Cryptococcus neoformans CNAG_00848, DUF6987 domain-containing protein

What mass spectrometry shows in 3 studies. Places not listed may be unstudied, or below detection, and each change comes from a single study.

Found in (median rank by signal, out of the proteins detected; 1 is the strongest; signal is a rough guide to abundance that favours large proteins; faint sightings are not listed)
• cultured cells — #180 of 2700 (3 studies, 150 to 370)

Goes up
• DMEM at 37°C and 5% CO2 vs YPD at 30°C, wild type — Cryptococcus neoformans KN99 cells — 5.8x (n=4)
• hypervirulent isolate UgCl422 vs reference strain KN99α — Cryptococcus neoformans serotype A strains cultured in YPD broth — 2.2x (n=4)